N4BP2L2 NEDD4-binding protein 2-like 2, Homo sapiens

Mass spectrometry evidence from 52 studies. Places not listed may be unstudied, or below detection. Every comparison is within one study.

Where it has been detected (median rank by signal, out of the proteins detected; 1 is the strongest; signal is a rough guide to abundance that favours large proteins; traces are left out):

- blastocyst  #820 of 5800 (1 study)
- SEM cells  #1000 of 8100 (1 study)
- VCaP cells  #1500 of 7100 (1 study)
- 2-cell embryo  #1500 of 6100 (1 study)
- Jurkat cells  #3300 of 8100 (2 studies, 1900 to 4700)
- hCMEC/D3 cells  #2200 of 3200 (1 study)
- naive T cells  #2800 of 5400 (1 study)
- hESC-derived organoids  #3500 of 7200 (1 study)
- iPSC-derived cardiomyocytes  #4600 of 11000 (1 study)
- RC-K8 cells  #4000 of 7800 (1 study)
- HEK293T cells  #4000 of 7600 (3 studies, 2100 to 4900)
- SW620 cells  #3800 of 6500 (1 study)
- MEG-01 cells  #4100 of 7400 (1 study)
- colon organoids  #4200 of 7500 (1 study)
- U2OS cells  #3900 of 6400 (1 study)
- SH-SY5Y cells  #4600 of 8700 (1 study)
- HT-29 cells  #4100 of 6800 (1 study)
- Merkel cell carcinoma xenograft tumor (Homo sapiens with Mus musculus)  #5200 of 11000 (1 study)
- MCF7 cells  #4000 of 6100 (2 studies, 1800 to 6100)
- memory T cells  #3800 of 5500 (1 study)
- LNCaP cells  #4100 of 6300 (1 study)
- MelJuSo cells  #4200 of 6700 (1 study)
- CD4+ T cells  #4600 of 7700 (1 study)
- Mast97 cells  #5100 of 8700 (1 study)
- cancer cell lines  #4700 of 7300 (1 study)
- MAST109 cells  #5300 of 8700 (1 study)
- KCNR cells  #5400 of 8700 (1 study)
- D283 Med cells  #5700 of 9600 (1 study)
- OCI-Ly1 cells  #5300 of 7900 (1 study)
- JJN-3 cells  #5800 of 8400 (1 study)
- T-REx-293 cells  #6200 of 8900 (1 study)
- HCT116 cells  #7000 of 11000 (1 study)
- prostate cancer cells  #6700 of 9600 (1 study)
- LS180 cells  #7400 of 11000 (1 study)

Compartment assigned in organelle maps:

- nucleus  NCI-H1568 cells, NCI-H2009 cells, NCI-H727 cells, HEK293 cells
- nucleus, including speckles  HCC827 cells

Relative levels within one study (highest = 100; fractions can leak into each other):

- autonomic ganglia cancer cell lines 100, bone cancer cell lines 83, prostate cancer cell lines 80, soft tissue cancer cell lines 65, down to thyroid cancer cells 29
- SEM cells 100, ALL-PO cells 79, COG-LL-394h cells 77, MN-60 cells 76, down to TANOUE cells 44
- Jurkat cells 100, HEK293T cells 85, CAL-33 cells 49, SK-N-AS cells 27

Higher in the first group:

- gemcitabine plus JNK-IN-8 vs gemcitabine alone [human A375 melanoma cells]: 1.5× (n=3)
- 1 µM Compound X (18 h) vs DMSO vehicle [primary human intrahepatic cholangiocytes grown in culture]: 2.6× (n=3)
- WEHI-092 (10 µM, 6 h) vs DMSO [human DLD-1 colorectal cancer cells]: 1.8× (n=5)
- WEHI-092 (6 h) vs DMSO [human DLD-1 colorectal adenocarcinoma cells]: 1.8× (n=5)
- MG132 vs DMSO in complete medium [human HEK293T cells]: 2× (n=4)
- hydrogen peroxide (2 h, lysed 24 h later) vs untreated [proliferative early-passage human IMR90 lung fibroblasts]: 1.6× (n=3)
- day 1 vs day 0 of neuronal differentiation [H9 human embryonic stem cells differentiating into induced neurons by NGN2 induction]: 2.2× (n=2)
- day 2 vs day 0 of neuronal differentiation [H9 human embryonic stem cells differentiating into induced neurons by NGN2 induction]: 1.5× (n=2)
- day 4 vs day 0 of neuronal differentiation [H9 human embryonic stem cells differentiating into induced neurons by NGN2 induction]: 1.4× (n=2)
- day 6 vs day 0 of neuronal differentiation [H9 human embryonic stem cells differentiating into induced neurons by NGN2 induction]: 1.5× (n=2)
- day 8 vs day 0 of neuronal differentiation [H9 human embryonic stem cells differentiating into induced neurons by NGN2 induction]: 1.5× (n=2)
- day 28 of neuronal differentiation vs undifferentiated iPSCs [human KOLF2.1J iPSCs differentiated into neurons in culture]: 10× (n=5)
- tRNALeu(TAA) transfection vs no tRNA, both with 100 nM camptothecin [human TOV-112D ovarian cancer cells treated with transfection reagent]: 1.5× (n=3)
- temozolomide for 3 days vs untreated [human U251 glioblastoma cells under continuous temozolomide treatment]: 1.6× (n=5)
- temozolomide for 6 days vs untreated [human U251 glioblastoma cells under continuous temozolomide treatment]: 1.9× (n=5)

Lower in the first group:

- A. baumannii outer membrane vesicles (100 μg/ml, 3 h) vs PBS [human A549 lung epithelial cells]: 1.8× (n=5)
- CB039 (24 h) vs DMSO [human HCT-116 colon cancer cells]: 1.7× (n=4)
- chronic heat stress 39 °C for 4 days vs 37 °C, wild type [human HEK293T cells]: 1.9× (n=3)
- chronic heat stress 39 °C for 1 day vs 37 °C, Hsp90α knockout [human HEK293T cells]: 6.4× (n=3)
- chronic heat stress 39 °C for 4 days vs 37 °C, Hsp90α knockout [human HEK293T cells]: 1.8× (n=3)
- 5 uM brequinar (24 h) vs DMSO [human PaTu-8988T pancreatic cancer cells]: 3× (n=3)
- day 3 vs day 0 of neuronal induction, 2D culture [human ReNcell neural stem cells differentiated into neurons]: 1.5× (n=2)
- day 18 vs day 0 of neuronal induction, 2D culture [human ReNcell neural stem cells differentiated into neurons]: 1.7× (n=2)
- day 18 vs day 0 of neuronal induction, 3D culture [human ReNcell neural stem cells differentiated into neurons]: 1.9× (n=2)

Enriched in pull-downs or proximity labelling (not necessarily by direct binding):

- GFP-TRIB3 pull-down vs GFP alone [anti-GFP pull-downs from human HEK293T cells transiently expressing GFP-fusion proteins]: quantified only in TRIB3 WT (n=3)
- GFP-TRIB3 N-terminal deletion pull-down vs GFP alone [anti-GFP pull-downs from human HEK293T cells transiently expressing GFP-fusion proteins]: quantified only in TRIB3 dN (n=3)
- GFP-TRIB3 C-terminal deletion pull-down vs GFP alone [anti-GFP pull-downs from human HEK293T cells transiently expressing GFP-fusion proteins]: quantified only in TRIB3 dC (n=3)
- poly(I:C) vs poly(C) [nucleic acid affinity pull-downs from lysates of human THP-1 cells]: 9.4× (n=4)

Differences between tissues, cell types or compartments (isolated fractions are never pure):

- nucleus vs cytosol, resting cells [Homo sapiens CD4+ T cells]: 5.1× higher (n=3)

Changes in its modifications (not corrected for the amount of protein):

- K133 acetylation (Q92802): MS-275 (3 µM, 24 h) vs untreated [human HAP1 cells]: 1.7× higher (n=3)
- K133 acetylation (Q92802): HDAC2 knockout with catalytically inactive HDAC2 vs wild type [human HAP1 cells]: 1.7× higher (n=3)